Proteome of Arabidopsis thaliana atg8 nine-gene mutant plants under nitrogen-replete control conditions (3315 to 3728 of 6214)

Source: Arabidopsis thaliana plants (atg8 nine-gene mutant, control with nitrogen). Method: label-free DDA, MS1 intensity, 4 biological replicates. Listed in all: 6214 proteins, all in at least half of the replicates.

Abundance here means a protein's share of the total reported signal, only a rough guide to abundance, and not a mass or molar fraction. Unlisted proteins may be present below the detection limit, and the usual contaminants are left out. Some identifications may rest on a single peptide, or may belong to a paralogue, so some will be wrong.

rank,gene,protein,abundance (ppm),seen_in
3315,LACS1,Long chain acyl-CoA synthetase 1,11,4/4
3316,SPS3,"Solanesyl diphosphate synthase 3, chloroplastic/mitochondrial",11,4/4
3317,GAPCP2,"Glyceraldehyde-3-phosphate dehydrogenase GAPCP2, chloroplastic",11,4/4
3318,RBX1A,RING-box protein 1a,11,4/4
3319,PSD,Exportin-T,11,4/4
3320,At1g65030,At1g65030,11,4/4
3321,GSTU9,Glutathione S-transferase U9,11,4/4
3322,UGT71D1,UDP-glycosyltransferase 71D1,11,4/4
3323,JMJ30,Lysine-specific demethylase JMJ30,11,4/4
3324,GLP1,Germin-like protein subfamily 3 member 1,11,4/4
3325,RH26,DEAD-box ATP-dependent RNA helicase 26,11,4/4
3326,CKS1,Cyclin-dependent kinases regulatory subunit 1,11,4/4
3327,ILL2,IAA-amino acid hydrolase ILR1-like 2,11,4/4
3328,AP17,AP-2 complex subunit sigma,11,4/4
3329,At1g48610,Putative DNA-binding protein At1g48610,11,4/4
3330,AKR4C9,"NADPH-dependent aldo-keto reductase, chloroplastic",11,4/4
3331,TOM20-3,Mitochondrial import receptor subunit TOM20-3,11,4/4
3332,MAG5,Protein transport protein SEC16A homolog,11,4/4
3333,OEP37,"Outer envelope pore protein 37, chloroplastic",10,4/4
3334,AT1G03110.1,tRNA modification 82,10,4/4
3335,UGT89B1,Flavonol 3-O-glucosyltransferase UGT89B1,10,4/4
3336,At3g50520,Phosphoglycerate mutase-like protein 4,10,4/4
3337,At5g60460,Protein transport protein Sec61 subunit beta,10,4/4
3338,LRX4,Leucine-rich repeat extensin-like protein 4,10,4/4
3339,IMPA6,Importin subunit alpha-6,10,4/4
3340,At5g10730,NAD(P)-binding domain-containing protein,10,4/4
3341,UROS,"Uroporphyrinogen-III synthase, chloroplastic",10,4/4
3342,At5g45020,AT5g45020/K21C13_21,10,4/4
3343,FH,"Frataxin, mitochondrial",10,4/4
3344,ABCB14,ABC transporter B family member 14,10,4/4
3345,CML49,Probable calcium-binding protein CML49,10,4/4
3346,FEY,Dehydrogenase/reductase SDR family member FEY,10,4/4
3347,At3g19240,DEFECTIVE EMBRYO AND MERISTEMS 2,10,4/4
3348,At4g22495,Uncharacterized protein,10,4/4
3349,GATL1,Probable galacturonosyltransferase-like 1,10,4/4
3350,At2g32150,XMP-specific phosphatase,10,4/4
3351,JMJ21,Lysine-specific demethylase JMJ21,10,4/4
3352,At1g26460,"Pentatricopeptide repeat-containing protein At1g26460, mitochondrial",10,4/4
3353,MAP1A,Methionine aminopeptidase 1A,10,4/4
3354,RPL2-N,"Large ribosomal subunit protein uL2mz, N-terminal part",10,4/4
3355,PDF1A,"Peptide deformylase 1A, chloroplastic/mitochondrial",10,4/4
3356,PPOX2,"Protoporphyrinogen oxidase 2, chloroplastic/mitochondrial",10,4/4
3357,At3g30841,Metalloenzyme domain-containing protein,10,4/4
3358,At3g13677,Uncharacterized protein,10,4/4
3359,At2g35820,Uncharacterized protein At2g35820,10,4/4
3360,HOP3,Hsp70-Hsp90 organizing protein 3,10,4/4
3361,RRP5,rRNA biogenesis protein RRP5,10,4/4
3362,At3g12030,Calcium load-activated calcium channel,10,4/4
3363,CXE13,Probable carboxylesterase 13,10,4/4
3364,At4g02370,AT4g02370 protein,10,4/4
3365,At3g54760,RNA recognition motif-containing protein 1,10,4/4
3366,AAE17,"Probable acyl-activating enzyme 17, peroxisomal",10,4/4
3367,At5g18400,Anamorsin homolog,10,4/4
3368,ABCI21,ABC transporter I family member 21,10,4/4
3369,CYTB5-B,Cytochrome b5 isoform B,10,4/4
3370,At3g20940,"cytochrome P450, family 705, subfamily A, polypeptide 30",10,4/4
3371,UGT71C4,Flavonol 3-O-glucosyltransferase UGT71C4,10,4/4
3372,At5g12240,unknown protein,10,4/4
3373,At4g15640,Adenylyl cyclase,10,4/4
3374,At3g07090,AT3G07090 protein,10,4/4
3375,PUX4,Plant UBX domain-containing protein 4,10,4/4
3376,PER17,Peroxidase 17,10,4/4
3377,SSL5,Protein STRICTOSIDINE SYNTHASE-LIKE 5,10,4/4
3378,At1g54500,At1g54500/F20D21_31,10,4/4
3379,CYP22,Peptidyl-prolyl cis-trans isomerase CYP22,10,4/4
3380,At5g14540,AT5G14540 protein,10,4/4
3381,At1g77840,Probable eukaryotic translation initiation factor 5-2,9.9,4/4
3382,ADF10,Actin-depolymerizing factor 10,9.9,4/4
3383,LPR2,Multicopper oxidase LPR2,9.9,4/4
3384,At1g64880,S5 DRBM domain-containing protein,9.9,4/4
3385,At5g57700,Sialidase domain-containing protein,9.9,4/4
3386,At5g35170,"Adenylate kinase 5, chloroplastic",9.9,4/4
3387,RRP41L,Exosome complex component RRP41-like,9.9,4/4
3388,AT3G57220.1,,9.9,4/4
3389,AVPL1,Pyrophosphate-energized membrane proton pump 2,9.8,4/4
3390,SPT6,Transcription elongation factor SPT6 homolog,9.8,4/4
3391,At4g24350,Phosphorylase superfamily protein,9.8,4/4
3392,PAP4,Purple acid phosphatase 4,9.8,4/4
3393,SDH7A,"Succinate dehydrogenase subunit 7A, mitochondrial",9.8,4/4
3394,VPS25,Vacuolar protein sorting-associated protein 25,9.8,4/4
3395,At5g12940,Leucine-rich repeat-containing N-terminal plant-type domain-containing protein,9.8,4/4
3396,TIM50,Mitochondrial import inner membrane translocase subunit TIM50,9.7,4/4
3397,VPS11,Vacuolar protein-sorting-associated protein 11 homolog,9.7,4/4
3398,At3g53980,(thale cress) hypothetical protein,9.7,4/4
3399,AGD7,ADP-ribosylation factor GTPase-activating protein AGD7,9.7,4/4
3400,CYP71B2,Cytochrome P450 71B2,9.7,4/4
3401,At2g39960,Signal peptidase complex subunit 2,9.7,4/4
3402,At3g26770,Alcohol dehydrogenase-like protein,9.7,4/4
3403,HST1,Protein HASTY 1,9.7,4/4
3404,CHR17,ISWI chromatin-remodeling complex ATPase CHR17,9.7,4/4
3405,At3g22980,Elongation factor-like 1,9.7,4/4
3406,At4g15790,Uncharacterized protein,9.7,4/4
3407,At1g43910,AAA-ATPase At1g43910,9.7,4/4
3408,SIRB,"Sirohydrochlorin ferrochelatase, chloroplastic",9.7,4/4
3409,RPS11B,Small ribosomal subunit protein uS17y,9.6,4/4
3410,NAPRT2,Nicotinate phosphoribosyltransferase 2,9.6,4/4
3411,NHL3,NDR1/HIN1-like protein 3,9.6,4/4
3412,CID3,Polyadenylate-binding protein-interacting protein 3,9.6,4/4
3413,KIN11,SNF1-related protein kinase catalytic subunit alpha KIN11,9.6,4/4
3414,FTRA1,"Ferredoxin-thioredoxin reductase subunit A1, chloroplastic",9.6,4/4
3415,PAH2,Phosphatidate phosphatase PAH2,9.6,4/4
3416,PDIL5-1,Protein disulfide-isomerase 5-1,9.6,4/4
3417,At4g31140,"Glucan endo-1,3-beta-glucosidase 5",9.6,4/4
3418,At2g18690,Transmembrane protein,9.6,4/4
3419,At1g78550,2-oxoglutarate (2OG) and Fe(II)-dependent oxygenase superfamily protein,9.6,4/4
3420,GAMMACA1,"Gamma carbonic anhydrase 1, mitochondrial",9.5,4/4
3421,At3g07140,GPI transamidase component Gpi16 subunit family protein,9.5,4/4
3422,At1g06620,1-aminocyclopropane-1-carboxylate oxidase homolog 1,9.5,4/4
3423,RABE1C,Ras-related protein RABE1c,9.5,4/4
3424,PTAC5,"Protein disulfide isomerase pTAC5, chloroplastic",9.5,4/4
3425,SKIP16,F-box protein SKIP16,9.5,4/4
3426,PP16-2,16 kDa phloem protein 2,9.5,4/4
3427,PAP10,Purple acid phosphatase 10,9.5,4/4
3428,LIL3.1,"Light-harvesting complex-like protein 3 isotype 1, chloroplastic",9.5,4/4
3429,PIP2-3,Aquaporin PIP2-3,9.5,4/4
3430,STR9,"Rhodanese-like domain-containing protein 9, chloroplastic",9.4,4/4
3431,At2g23820,5'-deoxynucleotidase,9.4,4/4
3432,GEK1,D-aminoacyl-tRNA deacylase,9.4,4/4
3433,PDF2.2,Defensin-like protein 2,9.4,4/4
3434,At5g45720,Protein STICHEL-like 4,9.4,4/4
3435,KEU,SNARE-interacting protein KEULE,9.4,4/4
3436,U2B'',U2 small nuclear ribonucleoprotein B'',9.4,4/4
3437,AT5G55780.1,,9.4,4/4
3438,ADF6,Actin-depolymerizing factor 6,9.4,4/4
3439,At1g60990,"Putative transferase At1g60990, chloroplastic",9.4,4/4
3440,CAR11,Protein C2-DOMAIN ABA-RELATED 11,9.3,4/4
3441,SCE1,SUMO-conjugating enzyme SCE1,9.3,4/4
3442,At1g32160,At1g32160/F3C3_6,9.3,4/4
3443,COAD,Phosphopantetheine adenylyltransferase,9.3,4/4
3444,4CL2,4-coumarate--CoA ligase 2,9.3,4/4
3445,RNP1,Heterogeneous nuclear ribonucleoprotein 1,9.3,4/4
3446,GGP3,Gamma-glutamyl peptidase 3,9.3,4/4
3447,At3g26700,non-specific serine/threonine protein kinase,9.3,4/4
3448,RTNLB4,Reticulon-like protein B4,9.3,4/4
3449,DBP,Remorin,9.3,4/4
3450,At1g47820,(thale cress) hypothetical protein,9.3,4/4
3451,ECT3,YTH domain-containing protein ECT3,9.3,4/4
3452,At4g23050,non-specific serine/threonine protein kinase,9.2,4/4
3453,TMN11,Transmembrane 9 superfamily member 11,9.2,4/4
3454,At1g09050,Arginine-glutamic acid dipeptide repeat protein,9.2,4/4
3455,RIN1,RuvB-like protein 1,9.2,4/4
3456,At3g20800,Cell differentiation protein RCD1 homolog,9.2,4/4
3457,AAO3,Abscisic-aldehyde oxidase,9.2,4/4
3458,At5g24840,tRNA (guanine-N(7)-)-methyltransferase,9.2,4/4
3459,At3g01850,Ribulose-phosphate 3-epimerase,9.1,4/4
3460,HMGB1,High mobility group B protein 1,9.1,4/4
3461,RNS2,Ribonuclease 2,9.1,4/4
3462,At3g26760,Alcohol dehydrogenase-like protein,9.1,4/4
3463,PGM,Phosphoglycerate mutase-like protein,9.1,4/4
3464,At1g06760,Histone H1.1,9.1,4/4
3465,At3g58470,Protein-lysine N-methyltransferase At3g58470,9.1,4/4
3466,DWF5,7-dehydrocholesterol reductase,9.1,4/4
3467,At3g07640,(thale cress) hypothetical protein,9.1,4/4
3468,ILL1,IAA-amino acid hydrolase ILR1-like 1,9.1,4/4
3469,ATR3,NADPH-dependent diflavin oxidoreductase 1,9,4/4
3470,At5g19050,Uncharacterized protein,9,4/4
3471,TRX2,Thioredoxin H2,9,4/4
3472,VPS32.1,Vacuolar protein sorting-associated protein 32 homolog 1,9,4/4
3473,VOZ2,Transcription factor VOZ2,9,4/4
3474,RLP16,Putative receptor-like protein 16,9,4/4
3475,GAUT1,Polygalacturonate 4-alpha-galacturonosyltransferase,9,4/4
3476,At4g21570,Organic solute transporter ostalpha protein (DUF300),9,4/4
3477,GATC,"Glutamyl-tRNA(Gln) amidotransferase subunit C, chloroplastic/mitochondrial",9,4/4
3478,At5g42220,AT5g42220/K5J14_2,9,4/4
3479,AT3G15690.2,"biotin/lipoyl attachment domain containing 3, BCCP-Like Protein 2",8.9,4/4
3480,At2g30105,LRR repeats and ubiquitin-like domain-containing protein At2g30105,8.9,4/4
3481,RBG3,"Glycine-rich RNA-binding protein 3, mitochondrial",8.9,4/4
3482,AT3G12915.1,Ribosomal protein S5/Elongation factor G/III/V family protein,8.9,4/4
3483,MOCS3,Adenylyltransferase and sulfurtransferase MOCS3,8.9,4/4
3484,BHP,Serine/threonine-protein kinase 12,8.9,4/4
3485,AHP3,Histidine-containing phosphotransfer protein 3,8.9,4/4
3486,At4g33540,Metallo-beta-lactamase family protein,8.9,4/4
3487,SDH4,"Succinate dehydrogenase subunit 4, mitochondrial",8.9,4/4
3488,At1g64330,At1g64330,8.8,4/4
3489,UGE5,UDP-glucose 4-epimerase 5,8.8,4/4
3490,At5g07870,HXXXD-type acyl-transferase family protein,8.8,4/4
3491,CESA2,Cellulose synthase A catalytic subunit 2 [UDP-forming],8.8,4/4
3492,BGAL9,Beta-galactosidase 9,8.8,4/4
3493,HSCB,Iron-sulfur cluster co-chaperone protein HscB homolog,8.8,4/4
3494,HMGB2,High mobility group B protein 2,8.8,4/4
3495,At5g20660,Zn-dependent exopeptidases superfamily protein,8.8,4/4
3496,THIC,"Phosphomethylpyrimidine synthase, chloroplastic",8.8,4/4
3497,RAD23A,Probable ubiquitin receptor RAD23a,8.8,4/4
3498,UGT73B5,UDP-glycosyltransferase 73B5,8.8,4/4
3499,MIP3,Sec1 family domain-containing protein MIP3,8.8,3/4
3500,EXL2,Protein EXORDIUM-like 2,8.8,4/4
3501,VPS54,"Vacuolar protein sorting-associated protein 54, chloroplastic",8.7,4/4
3502,At2g40730,cytoplasmic tRNA export protein,8.7,4/4
3503,At5g27990,Pre-rRNA-processing protein TSR2,8.7,4/4
3504,CYP18-2,Peptidyl-prolyl cis-trans isomerase CYP18-2,8.7,4/4
3505,TENA_E,Bifunctional TENA-E protein,8.7,4/4
3506,At4g33400,DEFECTIVE EMBRYO AND MERISTEMS 1,8.7,4/4
3507,At1g72340,Translation initiation factor eIF2B subunit alpha,8.7,4/4
3508,HEXO3,Beta-hexosaminidase 3,8.7,4/4
3509,SCPL11,Serine carboxypeptidase-like 11,8.7,4/4
3510,XI-2,Myosin-6,8.6,4/4
3511,RPS12,Small ribosomal subunit protein uS12m,8.6,4/4
3512,At2g20060,Large ribosomal subunit protein uL4m,8.6,4/4
3513,At3g26410,tRNA modification 11,8.6,4/4
3514,At2g29670,Uncharacterized protein At2g29670,8.6,4/4
3515,At1g03210,Uncharacterized protein,8.6,4/4
3516,At1g48095,Uncharacterized protein,8.6,4/4
3517,At5g15980,Small ribosomal subunit protein mS81 (rPPR8),8.6,4/4
3518,At5g64400,(thale cress) hypothetical protein,8.5,4/4
3519,VSR7,Vacuolar-sorting receptor 7,8.5,4/4
3520,NUDT26,"Nudix hydrolase 26, chloroplastic",8.5,4/4
3521,PH1,Pleckstrin homology domain-containing protein 1,8.5,4/4
3522,DIR13,Dirigent protein 13,8.5,4/4
3523,AAE1,Butanoate--CoA ligase AAE1,8.5,4/4
3524,AT1G70200.1,HIGH PHOTOSYNTHETIC EFFICIENCY 1,8.5,4/4
3525,AT3G05090.3,LATERAL ROOT STIMULATOR 1,8.5,4/4
3526,At2g19680,Copia-like retroelement pol polyprotein,8.5,4/4
3527,P2,NADP-dependent alkenal double bond reductase P2,8.5,4/4
3528,PIP1.4,Probable aquaporin PIP1-4,8.5,4/4
3529,At5g38460,"Probable dolichyl pyrophosphate Man9GlcNAc2 alpha-1,3-glucosyltransferase",8.5,4/4
3530,PCAP2,Plasma membrane-associated cation-binding protein 2,8.5,4/4
3531,At4g38930,Ubiquitin fusion degradation UFD1 family protein,8.5,4/4
3532,AT5G64670.1,,8.4,4/4
3533,ALDH22A1,Aldehyde dehydrogenase 22A1,8.4,4/4
3534,CRY2,Cryptochrome-2,8.4,4/4
3535,NRPB1,DNA-directed RNA polymerase II subunit RPB1,8.4,4/4
3536,VCL1,Protein VACUOLELESS1,8.4,4/4
3537,At1g42480,TLR4 regulator/MIR-interacting MSAP protein,8.4,4/4
3538,At2g25670,(thale cress) hypothetical protein,8.4,4/4
3539,HIT4,Protein HEAT INTOLERANT 4,8.4,4/4
3540,TTM3,Triphosphate tunnel metalloenzyme 3,8.3,4/4
3541,At1g14310,F14L17.7 protein,8.3,4/4
3542,PXG4,Probable peroxygenase 4,8.3,4/4
3543,At1g65150,T23K8.6,8.3,4/4
3544,LSM8,Sm-like protein LSM8,8.3,4/4
3545,CYS3,Cysteine proteinase inhibitor 3,8.3,4/4
3546,CPSF73-I,Cleavage and polyadenylation specificity factor subunit 3-I,8.3,4/4
3547,At5g58200,Phosphoesterase,8.3,4/4
3548,At3g15590,"Pentatricopeptide repeat-containing protein At3g15590, mitochondrial",8.3,4/4
3549,APL2,"Glucose-1-phosphate adenylyltransferase large subunit 2, chloroplastic",8.3,4/4
3550,XRN4,5'-3' exoribonuclease 4,8.3,4/4
3551,SOT11,Cytosolic sulfotransferase 11,8.3,4/4
3552,At3g51980,Nucleotide exchange factor Fes1 domain-containing protein,8.3,4/4
3553,PAE3,Pectin acetylesterase 3,8.3,4/4
3554,At4g24270,EMBRYO DEFECTIVE 140,8.2,4/4
3555,CPSF160,Cleavage and polyadenylation specificity factor subunit 1,8.2,4/4
3556,RAF24,RAF-like serine/threonine-protein kinase 24,8.2,4/4
3557,PSBT,"Photosystem II 5 kDa protein, chloroplastic",8.2,4/4
3558,WDR26,WD repeat-containing protein 26 homolog,8.2,4/4
3559,At1g18980,Germin-like protein subfamily T member 2,8.2,4/4
3560,FKBP16-1,"Peptidyl-prolyl cis-trans isomerase FKBP16-1, chloroplastic",8.2,4/4
3561,UBP4,Ubiquitin carboxyl-terminal hydrolase 4,8.2,4/4
3562,PEX5,Peroxisome biogenesis protein 5,8.2,4/4
3563,PER42,Peroxidase 42,8.2,4/4
3564,CPP1,"Protein CHAPERONE-LIKE PROTEIN OF POR1, chloroplastic",8.2,4/4
3565,AT5G17930.1,,8.2,4/4
3566,At4g36945,PI-PLC X domain-containing protein At5g67130,8.2,4/4
3567,At3g21540,Putative WD-repeat protein,8.2,4/4
3568,At5g67290,Uncharacterized protein At5g67290,8.2,4/4
3569,IREH1,Probable serine/threonine protein kinase IREH1,8.2,4/4
3570,TOM5,Mitochondrial import receptor subunit TOM5 homolog,8.2,4/4
3571,AT5G54870.1,,8.1,4/4
3572,SAT5,Serine acetyltransferase 5,8.1,4/4
3573,RAD52-1,"DNA repair RAD52-like protein 1, mitochondrial",8.1,4/4
3574,UBC35,Ubiquitin-conjugating enzyme E2 35,8.1,4/4
3575,At5g08160,serine/threonine protein kinase 3,8.1,4/4
3576,At2g24395,Uncharacterized protein,8.1,4/4
3577,RPL13AC,Large ribosomal subunit protein uL13x,8.1,4/4
3578,At5g58090,"Glucan endo-1,3-beta-glucosidase 6",8,4/4
3579,ATXR2,Histone-lysine N-methyltransferase ATXR2,8,4/4
3580,UGT76C5,UDP-glycosyltransferase 76C5,8,4/4
3581,At1g07830,Large ribosomal subunit protein uL29m,8,4/4
3582,U2AF65A,Splicing factor U2af large subunit A,8,4/4
3583,FTSH12,"ATP-dependent zinc metalloprotease FTSH 12, chloroplastic",8,4/4
3584,TOM2AH2,Tetraspanin-18,8,4/4
3585,At3g18760,Translation elongation factor EF1B/ribosomal protein S6 family protein,7.9,4/4
3586,At1g04340,(thale cress) hypothetical protein,7.9,4/4
3587,KINB2,SNF1-related protein kinase regulatory subunit beta-2,7.9,4/4
3588,TPS10,"Probable alpha,alpha-trehalose-phosphate synthase [UDP-forming] 10",7.9,4/4
3589,At5g16150,Plastidic glucose transporter 4,7.9,4/4
3590,LDOX,Leucoanthocyanidin dioxygenase,7.9,4/4
3591,At2g43620,Endochitinase At2g43620,7.9,4/4
3592,At2g29290,Tropinone reductase homolog At2g29290,7.9,4/4
3593,At3g03320,ASCH domain-containing protein,7.9,4/4
3594,At3g09250,Nuclear transport factor 2 (NTF2) family protein,7.9,4/4
3595,GAUT7,Probable galacturonosyltransferase 7,7.9,4/4
3596,At4g21660,Spliceosome associated protein-like,7.9,4/4
3597,At2g42230,TBCC domain-containing protein 1,7.8,4/4
3598,At4g38550,Phospholipase-like protein (PEARLI 4) family protein,7.8,4/4
3599,At5g67220,tRNA-dihydrouridine(16/17) synthase [NAD(P)(+)],7.8,4/4
3600,At2g18330,"ATPase family AAA Domain-containing protein 3B1, SHOT1 Binding ATPase 3",7.8,4/4
3601,EML1,Protein EMSY-LIKE 1,7.8,4/4
3602,At3g16850,Polygalacturonase Clade F 5,7.8,4/4
3603,At4g12600,Ribosomal protein L7Ae/L30e/S12e/Gadd45 family protein,7.8,4/4
3604,UGT73C5,UDP-glycosyltransferase 73C5,7.8,4/4
3605,TS2,"Threonine synthase 2, chloroplastic",7.8,4/4
3606,IPMS2,"2-isopropylmalate synthase 2, chloroplastic",7.8,4/4
3607,AT4G14420.1,,7.8,4/4
3608,At1g02335,Germin-like protein subfamily 2 member 2,7.8,4/4
3609,MOR1,Protein MOR1,7.8,4/4
3610,THG1,tRNA(His) guanylyltransferase 1,7.8,4/4
3611,CSP3,Cold shock domain-containing protein 3,7.7,4/4
3612,IPK,Isopentenyl phosphate kinase,7.7,4/4
3613,UGLYAH,(S)-ureidoglycine aminohydrolase,7.7,4/4
3614,RPL13AD,Large ribosomal subunit protein uL13w,7.7,4/4
3615,NADK3,NADH kinase,7.7,4/4
3616,RPI1,Probable ribose-5-phosphate isomerase 1,7.7,4/4
3617,MES15,"Putative methylesterase 15, chloroplastic",7.7,4/4
3618,TOR,Serine/threonine-protein kinase TOR,7.7,4/4
3619,At1g33050,Uncharacterized protein,7.7,4/4
3620,SRX,"Sulfiredoxin, chloroplastic/mitochondrial",7.7,4/4
3621,PDK,"[Pyruvate dehydrogenase (acetyl-transferring)] kinase, mitochondrial",7.7,4/4
3622,SPR1,Protein SPIRAL1,7.7,4/4
3623,At3g16760,At3g16760,7.7,4/4
3624,At4g15955,Alpha/beta-Hydrolases superfamily protein,7.7,4/4
3625,At2g26370,At2g26370,7.7,4/4
3626,ALF4,Aberrant root formation protein 4,7.7,4/4
3627,CYP71,Peptidyl-prolyl cis-trans isomerase CYP71,7.6,4/4
3628,At5g46070,GUANYLATE-BINDING PROTEIN-LIKE 3,7.6,4/4
3629,LACS7,"Long chain acyl-CoA synthetase 7, peroxisomal",7.6,4/4
3630,At5g16730,"WEB family protein At5g16730, chloroplastic",7.6,4/4
3631,AT5G50310.1,,7.6,4/4
3632,At5g63260,Zinc finger CCCH domain-containing protein 67,7.6,4/4
3633,At5g12410,THUMP domain-containing protein,7.6,4/4
3634,CYP708A2,Cytochrome P450 708A2,7.6,4/4
3635,At4g37190,Protein misato homolog 1,7.6,4/4
3636,GRXC5,"Glutaredoxin-C5, chloroplastic",7.6,4/4
3637,At2g26210,Uncharacterized protein At2g26210,7.6,4/4
3638,RABB1B,Ras-related protein RABB1b,7.5,4/4
3639,At3g52920,Uncharacterized protein At3g52920,7.5,4/4
3640,At1g33811,GDSL esterase/lipase At1g33811,7.5,4/4
3641,CHI3,Probable chalcone--flavanone isomerase 3,7.5,4/4
3642,ICP55,"Intermediate cleaving peptidase 55, mitochondrial",7.5,4/4
3643,ASB1,"Anthranilate synthase beta subunit 1, chloroplastic",7.5,4/4
3644,At5g18550,Zinc finger CCCH domain-containing protein 58,7.5,4/4
3645,DSK2B,Ubiquitin domain-containing protein DSK2b,7.5,4/4
3646,PP2A2,Serine/threonine-protein phosphatase PP2A-2 catalytic subunit,7.5,4/4
3647,RZ1C,Glycine-rich RNA-binding protein RZ1C,7.5,4/4
3648,NUDT25,Nudix hydrolase 25,7.5,4/4
3649,At3g06035,Uncharacterized GPI-anchored protein At3g06035,7.5,4/4
3650,TRI,Tropinone reductase homolog At2g29330,7.5,4/4
3651,RABA4B,Ras-related protein RABA4b,7.5,4/4
3652,AT2G32090.1,Glyoxalase I-Like,7.5,4/4
3653,HEI10,E3 ubiquitin-protein ligase CCNB1IP1 homolog,7.5,4/4
3654,NUDT15,"Nudix hydrolase 15, mitochondrial",7.4,4/4
3655,DAD1,Dolichyl-diphosphooligosaccharide--protein glycosyltransferase subunit DAD1,7.4,4/4
3656,RBP47B',Polyadenylate-binding protein RBP47B',7.4,4/4
3657,At4g14342,Uncharacterized protein At4g14342,7.4,4/4
3658,LTPG1,Non-specific lipid transfer protein GPI-anchored 1,7.4,4/4
3659,SS3,"Starch synthase 3, chloroplastic/amyloplastic",7.4,4/4
3660,XK1,D-ribulose kinase,7.4,4/4
3661,ICL,Isocitrate lyase,7.4,4/4
3662,IYO,Transcriptional elongation regulator MINIYO,7.4,4/4
3663,EXPA11,Expansin-A11,7.4,4/4
3664,RPL18A1,Large ribosomal subunit protein eL20z,7.3,4/4
3665,AT5G05520.1,,7.3,4/4
3666,At5g49980,Transport inhibitor response 1-like protein,7.3,4/4
3667,FLS3,Flavonol synthase 3,7.3,4/4
3668,HP30-1,Chloroplastic import inner membrane translocase subunit HP30-1,7.3,4/4
3669,At4g22485,Bifunctional inhibitor/lipid-transfer protein/seed storage 2S albumin superfamily protein,7.3,4/4
3670,At4g18905,Transducin/WD40 repeat-like superfamily protein,7.3,4/4
3671,At1g69340,(thale cress) hypothetical protein,7.3,4/4
3672,VCR,Varicose-related protein,7.3,4/4
3673,YSL4,Probable metal-nicotianamine transporter YSL4,7.3,4/4
3674,At1g31850,Probable methyltransferase PMT20,7.2,4/4
3675,PPA5,Soluble inorganic pyrophosphatase 5,7.2,4/4
3676,At5g38640,Translation initiation factor eIF2B subunit delta,7.2,4/4
3677,PRS5,"Ribose-phosphate pyrophosphokinase 5, chloroplastic",7.2,4/4
3678,UBA2A,UBP1-associated protein 2A,7.2,4/4
3679,TPS08,Terpenoid synthase 8,7.2,4/4
3680,HSP21.7,21.7 kDa class VI heat shock protein,7.2,4/4
3681,At1g72090,Threonylcarbamoyladenosine tRNA methylthiotransferase,7.2,4/4
3682,AT5G56020.1,,7.2,2/4
3683,HTH,Protein HOTHEAD,7.2,4/4
3684,CYP97A3,"Protein LUTEIN DEFICIENT 5, chloroplastic",7.2,4/4
3685,XTH8,Probable xyloglucan endotransglucosylase/hydrolase protein 8,7.2,4/4
3686,ARP3,Actin-related protein 3,7.2,4/4
3687,AT4G02120.2,CTP synthase 3,7.2,4/4
3688,UPL6,E3 ubiquitin-protein ligase UPL6,7.2,4/4
3689,TADA,"tRNA(adenine(34)) deaminase, chloroplastic",7.2,4/4
3690,UGT72E1,UDP-glycosyltransferase 72E1,7.1,4/4
3691,CLPX1,"CLP protease regulatory subunit CLPX1, mitochondrial",7.1,4/4
3692,CM2,Chorismate mutase 2,7.1,4/4
3693,HDA6,Histone deacetylase 6,7.1,4/4
3694,At3g03570,(thale cress) hypothetical protein,7.1,4/4
3695,At3g63000,NPL4-like protein 1,7.1,4/4
3696,KEG,E3 ubiquitin-protein ligase KEG,7.1,4/4
3697,MOS11,Protein MODIFIER OF SNC1 11,7.1,4/4
3698,IAN9,Immune-associated nucleotide-binding protein 9,7.1,4/4
3699,AT5G42090.1,,7.1,4/4
3700,At4g08350,Putative transcription elongation factor SPT5 homolog 1,7.1,4/4
3701,MAEA,Protein MAEA homolog,7.1,4/4
3702,At3g26560,Probable pre-mRNA-splicing factor ATP-dependent RNA helicase DEAH5,7.1,4/4
3703,At5g53070,Large ribosomal subunit protein bL9c,7.1,4/4
3704,PPCS1,Phosphopantothenate--cysteine ligase 1,7.1,4/4
3705,RIBA3,"Monofunctional riboflavin biosynthesis protein RIBA 3, chloroplastic",7.1,4/4
3706,At3g59480,Probable fructokinase-4,7,4/4
3707,At4g28360,Large ribosomal subunit protein uL22c,7,4/4
3708,PERK1,Proline-rich receptor-like protein kinase PERK1,7,4/4
3709,At1g32220,"Uncharacterized protein At1g32220, chloroplastic",7,4/4
3710,UKL4,Uridine kinase-like protein 4,7,4/4
3711,AT4G22720.1,,7,4/4
3712,At4g38370,Phosphoglycerate mutase family protein,7,4/4
3713,At2g39630,Nucleotide-diphospho-sugar transferases superfamily protein,7,4/4
3714,AT5G57860.2,,7,4/4
3715,CYP18-1,Peptidyl-prolyl cis-trans isomerase CYP18-1,7,4/4
3716,At5g16040,At5g16040,7,4/4
3717,HDA19,Histone deacetylase 19,7,4/4
3718,AT1G51400.1,,6.9,4/4
3719,At4g13860,RNA-binding (RRM/RBD/RNP motifs) family protein,6.9,4/4
3720,At3g04820,Pseudouridine synthase family protein,6.9,4/4
3721,SEU,Transcriptional corepressor SEUSS,6.9,4/4
3722,VAMP713,Vesicle-associated membrane protein 713,6.9,4/4
3723,FMOGS-OX1,Flavin-containing monooxygenase FMO GS-OX1,6.9,4/4
3724,At1g74320,Probable choline kinase 2,6.9,4/4
3725,At1g75680,Endoglucanase 10,6.9,4/4
3726,ACBP1,Acyl-CoA-binding domain-containing protein 1,6.9,4/4
3727,TIM17-2,Mitochondrial import inner membrane translocase subunit TIM17-2,6.9,4/4
3728,RH53,"DEAD-box ATP-dependent RNA helicase 53, mitochondrial",6.9,4/4